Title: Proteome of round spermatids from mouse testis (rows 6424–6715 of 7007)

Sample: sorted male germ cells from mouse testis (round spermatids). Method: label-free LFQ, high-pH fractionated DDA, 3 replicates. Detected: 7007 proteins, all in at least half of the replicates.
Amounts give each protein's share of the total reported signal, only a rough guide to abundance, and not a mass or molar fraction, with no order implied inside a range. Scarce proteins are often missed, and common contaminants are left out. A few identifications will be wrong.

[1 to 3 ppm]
Abhd6; Agtpbp1; Airim; Akap13; Alas1; Aldh3b1/Aldh3b3; Als2cl; Anapc13; Ankrd39; Ankrd54; Anpep; Ap3s2; Arhgef12; Asnsd1; Atp13a3; Atp5mj; B3glct; Baiap2l1; Bclaf3; Bcorl1; Bicral; Brip1; Btbd8; C9orf72; Camsap2; Capn15; Casp9; Ccdc178; Cdan1.
Cdh2; Cenatac; Cep68; Chpf; Cinp; Ckb; Clec16a; Clhc1; Cnot6l; Commd10; Commd8; Crppa; Cybc1; Cyp20a1; Ddx54; Ece1; Egflam; Eif5a2; Ext2; Fam229a; Fbxo2; Fbxo21; Fem1b; Fmr1nb; Foxj3; G6pc3; Gatm; Gen1; Gfpt2.
Glipr2; Gnai1; Gpam; Grb10; Haus2; Hps3; Ifrd1; Isg15; Kdsr; Klhl11; Las1l; Lin37; Lzts2; Malt1; Manba; Map10; Mbnl1; Med19; Mon1a; Mrpl54; Msantd2; Mterf2; Myo1f; Nabp2; Nanp; Natd1; Nckipsd; Nectin2; Nol10.
Nsun5; Nt5dc3; Osbpl10; Pcnx1; Pex7; Pgap4; Phc1; Phf7; Phka1; Pik3cb; Plaat5; Plod2; Plod3; Polrmt; Pop4; Prdm9; Pxdn; Rab35; Rab3a; Rab6b; Radx; Rasa2; Rassf1; Rbm4; Rc3h2; Rhpn2; Rps28; Saraf; Septin14.
Sfrp1; Sh2b3; Sharpin; Shc1; Sipa1l1; Slc25a51; Slc30a5; Slc9a8; Smad4; Smyd2; Snx7; Snx8; Specc1; Spin1; Spsb2; Sri; Ssbp3; St8sia4; Stard3; Stim2; Stk10; Sun5; Tagln; Tbc1d21; Tbc1d25; Tbc1d7; Tchp; Tesk2; Tfcp2l1.
Tgfbrap1; Tlcd4; Tmem245; Tmem87b; Trabd; Tram1; Triap1; Trio; Trmt44; Trpt1; Tsc22d4; Tsen34; Tulp4; Twnk; Ubxn2a; Vav2; Vcpkmt; Vill; Wdr24; Wipf3; Wrn; Xxylt1; Znf410; Znhit3; Zswim3; Zyg11a.

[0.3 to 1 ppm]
Abi2; Ap4s1; Arhgap44; Arnt; Atxn1l; C1galt1; Camkk2; Ccdc154; Ccdc50; Ccpg1.
Cdc14b; Cdca5; Cdkl4; Chuk; Clcn4; Clock; Cnst; Cop1; Cpt1a; Crls1.
Cryzl2; Ctsh; Dnajc27; Dok1; Dus4l; Dzip3; E2f5; Edem3; Ehmt1; Epyc.
Fam234a; Fam3c; Fbxl15; Fdxacb1; Fkbp11; Gal3st1; Galnt2; Gnptg; Herpud1; Homer1.
Id4; Impa2; Ina; Irf2bp1; Itgb1bp1; Izumo2; Kat5; Kat6a; Klhl9; Lgmn.
Lratd1; Lxn; Mapk11; Mb21d2; Mmachc; Mpp7; Mri1; Mrpl55; Myt1l; Ncs1.
Ndel1; Nlrp9c; Nrp1; Nudt14; Ogfod1; Panx1; Phf20l1; Phf8; Pign; Pip4k2b.
Pitpnm1; Plekha3; Plin2; Ppil6; Ppp1r13b; Ppp2r3c; Prkcd; Prnp; Proser3; Pstk.
Ptrh1; Q5XFZ0 (UPF0711 protein C18orf21 homolog); Rab3d; Rad54l; Rcbtb1; Rgs12; Rwdd2b; Sipa1l3; Skil; Slc25a13.
Slc25a24; Slf2; Snx16; Spatc1; Stil; Tgfbr1; Tipin; Tmem135; Tmem41a; Tpd52.
Tpm2; Tppp; Traf6; Trim44; Trub1; Ttpal; Ube2w; Ubn2; Utp14a; Vti1a.
Wdfy3; Zbtb17; Zbtb22; Zcchc2; Zdhhc3; Zdhhc5; Zfand6; Zmym3; Znf319; Znf711.
Znf827.